Protein abundance in untreated human PC3 prostate cancer cells [1-266 of 6406]

PC3 is a human prostate cancer cell line from a bone metastasis. It lacks androgen receptor signalling and is often used as a model of advanced, aggressive disease. Here the cells were grown in RPMI with 10% fetal calf serum and given only the drug solvent (0.2% DMSO) for 24 hours, as untreated controls in a study of PPAR agonists.

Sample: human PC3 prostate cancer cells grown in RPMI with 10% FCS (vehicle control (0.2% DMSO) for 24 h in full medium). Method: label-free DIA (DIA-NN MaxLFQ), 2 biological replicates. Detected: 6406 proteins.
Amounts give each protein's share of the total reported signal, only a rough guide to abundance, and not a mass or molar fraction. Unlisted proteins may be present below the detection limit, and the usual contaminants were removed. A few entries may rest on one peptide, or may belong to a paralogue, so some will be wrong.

| Rank | Gene | Description | Share (%) | Seen in |
| --- | --- | --- | --- | --- |
| 1 | H2AC20/H2AC18 | Histone H2A type 2-C | 2.8 | 2/2 |
| 2 | GAPDH | Glyceraldehyde-3-phosphate dehydrogenase | 1.7 | 2/2 |
| 3 | VIM | Vimentin | 1.6 | 2/2 |
| 4 | H2BC12L | Histone H2B type F-S | 1.6 | 2/2 |
| 5 | H3-3A | Histone H3.3 | 1.4 | 2/2 |
| 6 | ACTG1 | Actin, cytoplasmic 2 | 1.4 | 2/2 |
| 7 | NME2 | Nucleoside diphosphate kinase B | 1.3 | 2/2 |
| 8 | TUBB | Tubulin beta chain | 1.1 | 2/2 |
| 9 | EEF1A1/EEF1A1P5 | Elongation factor 1-alpha 1 | 1 | 2/2 |
| 10 | LDHA | L-lactate dehydrogenase A chain | 0.94 | 2/2 |
| 11 | ENO1 | Alpha-enolase | 0.91 | 2/2 |
| 12 | TUBB4B | Tubulin beta-4B chain | 0.83 | 2/2 |
| 13 | EEF1A2 | Elongation factor 1-alpha 2 | 0.81 | 2/2 |
| 14 | YWHAE | 14-3-3 protein epsilon | 0.8 | 2/2 |
| 15 | YWHAZ | 14-3-3 protein zeta/delta | 0.78 | 2/2 |
| 16 | H2BC26 | Histone H2B type 3-B | 0.74 | 2/2 |
| 17 | NPM1 | Nucleophosmin | 0.71 | 2/2 |
| 18 | TUBA4A | Tubulin alpha-4A chain | 0.68 | 2/2 |
| 19 | PPIA | Peptidyl-prolyl cis-trans isomerase A | 0.68 | 2/2 |
| 20 | ANXA5 | Annexin A5 | 0.64 | 2/2 |
| 21 | KRT8 | Keratin, type II cytoskeletal 8 | 0.62 | 2/2 |
| 22 | ANXA2 | Annexin A2 | 0.59 | 2/2 |
| 23 | PGK1 | Phosphoglycerate kinase 1 | 0.58 | 2/2 |
| 24 | RPS27A | Ubiquitin-ribosomal protein eS31 fusion protein | 0.58 | 2/2 |
| 25 | TUBB3 | Tubulin beta-3 chain | 0.56 | 2/2 |
| 26 | H4C1 | Histone H4 | 0.56 | 2/2 |
| 27 | PRDX1 | Peroxiredoxin-1 | 0.54 | 2/2 |
| 28 | PRDX6 | Peroxiredoxin-6 | 0.52 | 2/2 |
| 29 | PKM | Pyruvate kinase PKM | 0.51 | 2/2 |
| 30 | HNRNPA2B1 | Heterogeneous nuclear ribonucleoproteins A2/B1 | 0.51 | 2/2 |
| 31 | HSPA8 | Heat shock cognate 71 kDa protein | 0.49 | 2/2 |
| 32 | HSPA6 | Heat shock 70 kDa protein 6 | 0.46 | 2/2 |
| 33 | AHNAK | Neuroblast differentiation-associated protein AHNAK | 0.46 | 2/2 |
| 34 | TPI1 | Triosephosphate isomerase | 0.44 | 2/2 |
| 35 | YWHAG | 14-3-3 protein gamma | 0.43 | 2/2 |
| 36 | S100A6 | Protein S100-A6 | 0.4 | 2/2 |
| 37 | KRT19 | Keratin, type I cytoskeletal 19 | 0.4 | 2/2 |
| 38 | HSPD1 | 60 kDa heat shock protein, mitochondrial | 0.36 | 2/2 |
| 39 | ALDOA | Fructose-bisphosphate aldolase A | 0.36 | 2/2 |
| 40 | SLC25A5 | ADP/ATP translocase 2 | 0.36 | 2/2 |
| 41 | HNRNPK | Heterogeneous nuclear ribonucleoprotein K | 0.32 | 2/2 |
| 42 | SOD1 | Superoxide dismutase [Cu-Zn] | 0.32 | 2/2 |
| 43 | EEF1D | Elongation factor 1-delta | 0.31 | 2/2 |
| 44 | VCL | Vinculin | 0.28 | 2/2 |
| 45 | HSP90AB1 | Heat shock protein HSP 90-beta | 0.28 | 2/2 |
| 46 | YWHAB | 14-3-3 protein beta/alpha | 0.27 | 2/2 |
| 47 | LRRC59 | Leucine-rich repeat-containing protein 59 | 0.27 | 2/2 |
| 48 | PDIA3 | Protein disulfide-isomerase A3 | 0.26 | 2/2 |
| 49 | PFN1 | Profilin-1 | 0.26 | 2/2 |
| 50 | HSP90AA1 | Heat shock protein HSP 90-alpha | 0.25 | 2/2 |
| 51 | EIF5A | Eukaryotic translation initiation factor 5A-1 | 0.25 | 2/2 |
| 52 | TUBA1A | Tubulin alpha-1A chain | 0.25 | 2/2 |
| 53 | EEF2 | Elongation factor 2 | 0.24 | 2/2 |
| 54 | YWHAQ | 14-3-3 protein theta | 0.23 | 2/2 |
| 55 | ATP5F1B | ATP synthase F(1) complex subunit beta, mitochondrial | 0.22 | 2/2 |
| 56 | HSP90B1 | Endoplasmin | 0.21 | 2/2 |
| 57 | SFPQ | Splicing factor, proline- and glutamine-rich | 0.21 | 2/2 |
| 58 | HSPA5 | Endoplasmic reticulum chaperone BiP | 0.2 | 2/2 |
| 59 | LGALS1 | Galectin-1 | 0.2 | 2/2 |
| 60 | YBX1 | Y-box-binding protein 1 | 0.2 | 2/2 |
| 61 | RPL22 | Large ribosomal subunit protein eL22 | 0.2 | 2/2 |
| 62 | LDHB | L-lactate dehydrogenase B chain | 0.2 | 2/2 |
| 63 | FLNA | Filamin-A | 0.19 | 2/2 |
| 64 | NME1 | Nucleoside diphosphate kinase A | 0.19 | 2/2 |
| 65 | RPL23 | Large ribosomal subunit protein uL14 | 0.19 | 2/2 |
| 66 | TALDO1 | Transaldolase | 0.19 | 2/2 |
| 67 | ANXA7 | Annexin A7 | 0.19 | 2/2 |
| 68 | STIP1 | Stress-induced-phosphoprotein 1 | 0.18 | 2/2 |
| 69 | TPM3 | Tropomyosin alpha-3 chain | 0.18 | 2/2 |
| 70 | LMNA | Prelamin-A/C | 0.18 | 2/2 |
| 71 | FUS | RNA-binding protein FUS | 0.18 | 2/2 |
| 72 | RPL10A | Large ribosomal subunit protein uL1 | 0.18 | 2/2 |
| 73 | ACTN4 | Alpha-actinin-4 | 0.18 | 2/2 |
| 74 | PEBP1 | Phosphatidylethanolamine-binding protein 1 | 0.18 | 2/2 |
| 75 | RAB28 | Ras-related protein Rab-28 | 0.17 | 2/2 |
| 76 | ACTN1 | Alpha-actinin-1 | 0.17 | 2/2 |
| 77 | P4HB | Protein disulfide-isomerase | 0.17 | 2/2 |
| 78 | MTHFD1 | C-1-tetrahydrofolate synthase, cytoplasmic | 0.17 | 2/2 |
| 79 | EEF1B2 | Elongation factor 1-beta | 0.17 | 2/2 |
| 80 | PCBP1 | Poly(rC)-binding protein 1 | 0.17 | 2/2 |
| 81 | KHSRP | Far upstream element-binding protein 2 | 0.17 | 2/2 |
| 82 | RPS18 | Small ribosomal subunit protein uS13 | 0.16 | 2/2 |
| 83 | RAN | GTP-binding nuclear protein Ran | 0.16 | 2/2 |
| 84 | HSPB1 | Heat shock protein beta-1 | 0.16 | 2/2 |
| 85 | FLNB | Filamin-B | 0.16 | 2/2 |
| 86 | HSPA1A/HSPA1B | Heat shock 70 kDa protein 1A | 0.16 | 2/2 |
| 87 | ATP5F1A | ATP synthase F(1) complex subunit alpha, mitochondrial | 0.15 | 2/2 |
| 88 | HNRNPA1 | Heterogeneous nuclear ribonucleoprotein A1 | 0.15 | 2/2 |
| 89 | PPIB | Peptidyl-prolyl cis-trans isomerase B | 0.15 | 2/2 |
| 90 | PLEC | Plectin | 0.15 | 2/2 |
| 91 | LASP1 | LIM and SH3 domain protein 1 | 0.15 | 2/2 |
| 92 | KRT18 | Keratin, type I cytoskeletal 18 | 0.15 | 2/2 |
| 93 | ZYX | Zyxin | 0.15 | 2/2 |
| 94 | RPL12 | Large ribosomal subunit protein uL11 | 0.15 | 2/2 |
| 95 | DDX5 | Probable ATP-dependent RNA helicase DDX5 | 0.15 | 2/2 |
| 96 | PGAM1 | Phosphoglycerate mutase 1 | 0.15 | 2/2 |
| 97 | RPSA | Small ribosomal subunit protein uS2 | 0.14 | 2/2 |
| 98 | CLIC1 | Chloride intracellular channel protein 1 | 0.14 | 2/2 |
| 99 | HNRNPD | Heterogeneous nuclear ribonucleoprotein D0 | 0.14 | 2/2 |
| 100 | HSPA9 | Stress-70 protein, mitochondrial | 0.14 | 2/2 |
| 101 | TRIM28 | Transcription intermediary factor 1-beta | 0.14 | 2/2 |
| 102 | FABP5 | Fatty acid-binding protein 5 | 0.14 | 2/2 |
| 103 | UBE2N | Ubiquitin-conjugating enzyme E2 N | 0.14 | 2/2 |
| 104 | ITGB1 | Integrin beta-1 | 0.14 | 2/2 |
| 105 | RAB1B | Ras-related protein Rab-1B | 0.14 | 2/2 |
| 106 | SLC25A3 | Solute carrier family 25 member 3 | 0.13 | 2/2 |
| 107 | PRDX2 | Peroxiredoxin-2 | 0.13 | 2/2 |
| 108 | TXN | Thioredoxin | 0.13 | 2/2 |
| 109 | MAP4 | Microtubule-associated protein 4 | 0.13 | 2/2 |
| 110 | BSG | Basigin | 0.13 | 2/2 |
| 111 | GPI | Glucose-6-phosphate isomerase | 0.13 | 2/2 |
| 112 | ITGB6 | Integrin beta-6 | 0.13 | 2/2 |
| 113 | VDAC2 | Non-selective voltage-gated ion channel VDAC2 | 0.13 | 2/2 |
| 114 | BCAP31 | B-cell receptor-associated protein 31 | 0.12 | 2/2 |
| 115 | TPT1 | Translationally-controlled tumor protein | 0.12 | 2/2 |
| 116 | RPS2 | Small ribosomal subunit protein uS5 | 0.12 | 2/2 |
| 117 | PABPC1 | Polyadenylate-binding protein 1 | 0.12 | 2/2 |
| 118 | H1-2 | Histone H1.2 | 0.12 | 2/2 |
| 119 | PCBP2 | Poly(rC)-binding protein 2 | 0.12 | 2/2 |
| 120 | EIF4A1 | Eukaryotic initiation factor 4A-I | 0.12 | 2/2 |
| 121 | PRKCSH | Glucosidase 2 subunit beta | 0.12 | 2/2 |
| 122 | CDK1 | Cyclin-dependent kinase 1 | 0.12 | 2/2 |
| 123 | FH | Fumarate hydratase, mitochondrial | 0.12 | 2/2 |
| 124 | RPLP0 | Large ribosomal subunit protein uL10 | 0.12 | 2/2 |
| 125 | RACK1 | Small ribosomal subunit protein RACK1 | 0.12 | 2/2 |
| 126 | PPA1 | Inorganic pyrophosphatase | 0.12 | 2/2 |
| 127 | RPS15A | Small ribosomal subunit protein uS8 | 0.12 | 2/2 |
| 128 | RPS3A | Small ribosomal subunit protein eS1 | 0.12 | 2/2 |
| 129 | MDH1 | Malate dehydrogenase, cytoplasmic | 0.12 | 2/2 |
| 130 | EEF1G | Elongation factor 1-gamma | 0.11 | 2/2 |
| 131 | CLIC4 | Chloride intracellular channel protein 4 | 0.11 | 2/2 |
| 132 | PDLIM1 | PDZ and LIM domain protein 1 | 0.11 | 2/2 |
| 133 | CCT3 | T-complex protein 1 subunit gamma | 0.11 | 2/2 |
| 134 | RPS9 | Small ribosomal subunit protein uS4 | 0.11 | 2/2 |
| 135 | KRT7 | Keratin, type II cytoskeletal 7 | 0.11 | 2/2 |
| 136 | PSME1 | Proteasome activator complex subunit 1 | 0.11 | 2/2 |
| 137 | HNRNPA3 | Heterogeneous nuclear ribonucleoprotein A3 | 0.11 | 2/2 |
| 138 | EIF2S1 | Eukaryotic translation initiation factor 2 subunit 1 | 0.11 | 2/2 |
| 139 | HNRNPH1 | Heterogeneous nuclear ribonucleoprotein H | 0.11 | 2/2 |
| 140 | RAC1 | Ras-related C3 botulinum toxin substrate 1 | 0.11 | 2/2 |
| 141 | HNRNPDL | Heterogeneous nuclear ribonucleoprotein D-like | 0.11 | 2/2 |
| 142 | HNRNPU | Heterogeneous nuclear ribonucleoprotein U | 0.11 | 2/2 |
| 143 | SFN | 14-3-3 protein sigma | 0.11 | 2/2 |
| 144 | CDC42 | Cell division control protein 42 homolog | 0.11 | 2/2 |
| 145 | CAPZA1 | F-actin-capping protein subunit alpha-1 | 0.11 | 2/2 |
| 146 | RPL7A | Large ribosomal subunit protein eL8 | 0.11 | 2/2 |
| 147 | PARK7 | Parkinson disease protein 7 | 0.11 | 2/2 |
| 148 | CALU | Calumenin | 0.1 | 2/2 |
| 149 | HNRNPM | Heterogeneous nuclear ribonucleoprotein M | 0.1 | 2/2 |
| 150 | CS | Citrate synthase, mitochondrial | 0.1 | 2/2 |
| 151 | NONO | Non-POU domain-containing octamer-binding protein | 0.1 | 2/2 |
| 152 | PAFAH1B3 | Platelet-activating factor acetylhydrolase IB subunit alpha1 | 0.1 | 2/2 |
| 153 | PLS3 | Plastin-3 | 0.1 | 2/2 |
| 154 | MYL6 | Myosin light polypeptide 6 | 0.1 | 2/2 |
| 155 | PSMA1 | Proteasome subunit alpha type-1 | 0.1 | 2/2 |
| 156 | RPS3 | Small ribosomal subunit protein uS3 | 0.1 | 2/2 |
| 157 | RPS13 | Small ribosomal subunit protein uS15 | 0.1 | 2/2 |
| 158 | PCNA | Proliferating cell nuclear antigen | 0.1 | 2/2 |
| 159 | EIF3G | Eukaryotic translation initiation factor 3 subunit G | 0.1 | 2/2 |
| 160 | CCT8 | T-complex protein 1 subunit theta | 0.1 | 2/2 |
| 161 | UBA1 | Ubiquitin-like modifier-activating enzyme 1 | 0.098 | 2/2 |
| 162 | RPL8 | Large ribosomal subunit protein uL2 | 0.097 | 2/2 |
| 163 | MDH2 | Malate dehydrogenase, mitochondrial | 0.097 | 2/2 |
| 164 | RPS20 | Small ribosomal subunit protein uS10 | 0.097 | 2/2 |
| 165 | KPNB1 | Importin subunit beta-1 | 0.096 | 2/2 |
| 166 | VAPA | Vesicle-associated membrane protein-associated protein A | 0.096 | 2/2 |
| 167 | ANXA1 | Annexin A1 | 0.096 | 2/2 |
| 168 | G3BP2 | Ras GTPase-activating protein-binding protein 2 | 0.095 | 2/2 |
| 169 | TKT | Transketolase | 0.094 | 2/2 |
| 170 | SERBP1 | SERPINE1 mRNA-binding protein 1 | 0.094 | 2/2 |
| 171 | MYL12B/MYL12A | Myosin regulatory light chain 12B | 0.094 | 2/2 |
| 172 | FEN1 | Flap endonuclease 1 | 0.094 | 2/2 |
| 173 | RBMX | RNA-binding motif protein, X chromosome | 0.093 | 2/2 |
| 174 | TMED9 | Transmembrane emp24 domain-containing protein 9 | 0.092 | 2/2 |
| 175 | OR1M1 | Olfactory receptor 1M1 | 0.091 | 2/2 |
| 176 | ATP5PO | ATP synthase peripheral stalk subunit OSCP, mitochondrial | 0.09 | 2/2 |
| 177 | RAB11B | Ras-related protein Rab-11B | 0.09 | 2/2 |
| 178 | ARHGDIA | Rho GDP-dissociation inhibitor 1 | 0.09 | 2/2 |
| 179 | KHDRBS1 | KH domain-containing, RNA-binding, signal transduction-associated protein 1 | 0.089 | 2/2 |
| 180 | ILF3 | Interleukin enhancer-binding factor 3 | 0.088 | 2/2 |
| 181 | SAR1A | Small COPII coat GTPase SAR1A | 0.088 | 2/2 |
| 182 | RPLP2 | Large ribosomal subunit protein P2 | 0.088 | 2/2 |
| 183 | G3BP1 | Ras GTPase-activating protein-binding protein 1 | 0.088 | 2/2 |
| 184 | CFL1 | Cofilin-1 | 0.088 | 2/2 |
| 185 | PLIN3 | Perilipin-3 | 0.086 | 2/2 |
| 186 | PAICS | Bifunctional phosphoribosylaminoimidazole carboxylase/phosphoribosylaminoimidazole succinocarboxamide synthetase | 0.085 | 2/2 |
| 187 | RPS4X | Small ribosomal subunit protein eS4, X isoform | 0.084 | 2/2 |
| 188 | MRPL12 | Large ribosomal subunit protein bL12m | 0.084 | 2/2 |
| 189 | RBM3 | RNA-binding protein 3 | 0.083 | 2/2 |
| 190 | ANXA11 | Annexin A11 | 0.082 | 2/2 |
| 191 | CYC1 | Cytochrome c1, heme protein, mitochondrial | 0.082 | 2/2 |
| 192 | PDIA6 | Protein disulfide-isomerase A6 | 0.081 | 2/2 |
| 193 | RPS12 | Small ribosomal subunit protein eS12 | 0.08 | 2/2 |
| 194 | PRDX5 | Peroxiredoxin-5, mitochondrial | 0.08 | 2/2 |
| 195 | ALDH1A3 | Retinaldehyde dehydrogenase 3 | 0.08 | 2/2 |
| 196 | NSFL1C | NSFL1 cofactor p47 | 0.079 | 2/2 |
| 197 | GANAB | Neutral alpha-glucosidase AB | 0.078 | 2/2 |
| 198 | TXNRD1 | Thioredoxin reductase 1, cytoplasmic | 0.077 | 2/2 |
| 199 | PSMC5 | 26S proteasome regulatory subunit 8 | 0.077 | 2/2 |
| 200 | RPL23A | Large ribosomal subunit protein uL23 | 0.077 | 2/2 |
| 201 | HNRNPAB | Heterogeneous nuclear ribonucleoprotein A/B | 0.077 | 2/2 |
| 202 | RPS14 | Small ribosomal subunit protein uS11 | 0.077 | 2/2 |
| 203 | MAPRE1 | Microtubule-associated protein RP/EB family member 1 | 0.077 | 2/2 |
| 204 | CLTC | Clathrin heavy chain 1 | 0.076 | 2/2 |
| 205 | PYGB | Glycogen phosphorylase, brain form | 0.076 | 2/2 |
| 206 | SUMO2 | Small ubiquitin-related modifier 2 | 0.076 | 2/2 |
| 207 | MARCKS | Myristoylated alanine-rich C-kinase substrate | 0.075 | 2/2 |
| 208 | CDC37 | Hsp90 co-chaperone Cdc37 | 0.075 | 2/2 |
| 209 | RPS7 | Small ribosomal subunit protein eS7 | 0.074 | 2/2 |
| 210 | AHCY | Adenosylhomocysteinase | 0.074 | 2/2 |
| 211 | TUFM | Elongation factor Tu, mitochondrial | 0.073 | 2/2 |
| 212 | SSR1 | Translocon-associated protein subunit alpha | 0.073 | 2/2 |
| 213 | PSMC3 | 26S proteasome regulatory subunit 6A | 0.073 | 2/2 |
| 214 | TAGLN2 | Transgelin-2 | 0.073 | 2/2 |
| 215 | RPL4 | Large ribosomal subunit protein uL4 | 0.072 | 2/2 |
| 216 | PSMA3 | Proteasome subunit alpha type-3 | 0.072 | 2/2 |
| 217 | CTSD | Cathepsin D | 0.072 | 2/2 |
| 218 | SRP14 | Signal recognition particle 14 kDa protein | 0.071 | 2/2 |
| 219 | CSE1L | Exportin-2 | 0.071 | 2/2 |
| 220 | TRAP1 | Heat shock protein 75 kDa, mitochondrial | 0.071 | 2/2 |
| 221 | PGLS | 6-phosphogluconolactonase | 0.07 | 2/2 |
| 222 | CBR1 | Carbonyl reductase [NADPH] 1 | 0.07 | 2/2 |
| 223 | RPS5 | Small ribosomal subunit protein uS7 | 0.07 | 2/2 |
| 224 | EIF2S2 | Eukaryotic translation initiation factor 2 subunit 2 | 0.07 | 2/2 |
| 225 | DNAH8 | Dynein axonemal heavy chain 8 | 0.069 | 1/2 |
| 226 | CTTN | Src substrate cortactin | 0.069 | 2/2 |
| 227 | CCT4 | T-complex protein 1 subunit delta | 0.069 | 2/2 |
| 228 | PGD | 6-phosphogluconate dehydrogenase, decarboxylating | 0.069 | 2/2 |
| 229 | SND1 | Staphylococcal nuclease domain-containing protein 1 | 0.068 | 2/2 |
| 230 | SHMT2 | Serine hydroxymethyltransferase, mitochondrial | 0.068 | 2/2 |
| 231 | HINT1 | Adenosine 5'-monophosphoramidase HINT1 | 0.068 | 2/2 |
| 232 | NAP1L4 | Nucleosome assembly protein 1-like 4 | 0.068 | 2/2 |
| 233 | RPL5 | Large ribosomal subunit protein uL18 | 0.068 | 2/2 |
| 234 | PSMA7 | Proteasome subunit alpha type-7 | 0.067 | 2/2 |
| 235 | RPL11 | Large ribosomal subunit protein uL5 | 0.067 | 2/2 |
| 236 | SEPTIN9 | Septin-9 | 0.067 | 2/2 |
| 237 | RPL6 | Large ribosomal subunit protein eL6 | 0.066 | 2/2 |
| 238 | RPS8 | Small ribosomal subunit protein eS8 | 0.066 | 2/2 |
| 239 | TMPO | Lamina-associated polypeptide 2, isoform alpha | 0.066 | 2/2 |
| 240 | PTBP1 | Polypyrimidine tract-binding protein 1 | 0.065 | 2/2 |
| 241 | GSTO1 | Glutathione S-transferase omega-1 | 0.065 | 2/2 |
| 242 | SRSF9 | Serine/arginine-rich splicing factor 9 | 0.065 | 2/2 |
| 243 | GSTP1 | Glutathione S-transferase P | 0.065 | 2/2 |
| 244 | GDI2 | Rab GDP dissociation inhibitor beta | 0.065 | 2/2 |
| 245 | CCT6A | T-complex protein 1 subunit zeta | 0.065 | 2/2 |
| 246 | CAPRIN1 | Caprin-1 | 0.065 | 2/2 |
| 247 | ALYREF | THO complex subunit 4 | 0.065 | 2/2 |
| 248 | ACOT7 | Cytosolic acyl coenzyme A thioester hydrolase | 0.065 | 2/2 |
| 249 | HMGB1 | High mobility group protein B1 | 0.064 | 2/2 |
| 250 | KPNA2 | Importin subunit alpha-1 | 0.064 | 2/2 |
| 251 | HSP90AB4P | Putative heat shock protein HSP 90-beta 4 | 0.064 | 2/2 |
| 252 | RAB15 | Ras-related protein Rab-15 | 0.063 | 2/2 |
| 253 | PSMA4 | Proteasome subunit alpha type-4 | 0.063 | 2/2 |
| 254 | FSCN1 | Fascin | 0.063 | 2/2 |
| 255 | PXN | Paxillin | 0.063 | 2/2 |
| 256 | CAPNS1 | Calpain small subunit 1 | 0.063 | 2/2 |
| 257 | RPL29 | Large ribosomal subunit protein eL29 | 0.063 | 2/2 |
| 258 | PARP1 | Poly [ADP-ribose] polymerase 1 | 0.062 | 2/2 |
| 259 | HSD17B10 | 3-hydroxyacyl-CoA dehydrogenase type-2 | 0.062 | 2/2 |
| 260 | PHGDH | D-3-phosphoglycerate dehydrogenase | 0.061 | 2/2 |
| 261 | POLD1 | DNA polymerase delta catalytic subunit | 0.061 | 2/2 |
| 262 | EIF4H | Eukaryotic translation initiation factor 4H | 0.061 | 2/2 |
| 263 | RTRAF | RNA transcription, translation and transport factor protein | 0.061 | 2/2 |
| 264 | CD44 | CD44 antigen | 0.061 | 2/2 |
| 265 | CCT7 | T-complex protein 1 subunit eta | 0.061 | 2/2 |
| 266 | PIN1 | Peptidyl-prolyl cis-trans isomerase NIMA-interacting 1 | 0.061 | 2/2 |

Vimentin is among the most abundant proteins, alongside the epithelial keratins KRT8 and KRT19, so the line has a mixed epithelial–mesenchymal character. Glycolytic enzymes are prominent, including GAPDH, lactate dehydrogenase A, enolase, phosphoglycerate kinase and pyruvate kinase. Annexins A2 and A5 also rank high.